**Small molecules identified in soybean-derived food products by LC-MS/MS**

A soybean-derived food product was extracted with ethanol and analysed by reverse-phase liquid chromatography with positive-mode tandem mass spectrometry. The exact product and its preparation are not specified. Compounds were named by matching fragment spectra to reference libraries.

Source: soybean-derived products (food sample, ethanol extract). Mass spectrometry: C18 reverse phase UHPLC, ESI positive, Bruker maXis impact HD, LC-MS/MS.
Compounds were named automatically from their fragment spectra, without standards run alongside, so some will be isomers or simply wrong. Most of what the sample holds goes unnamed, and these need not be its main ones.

Phenylalanine
Tetrahydroharman-3-carboxylic acid
Tryptophan
Tyrosine

Tetrahydroharman-3-carboxylic acid, a tryptophan-derived beta-carboline, occurs in processed and fermented soy foods. The other identifications are common aromatic amino acids.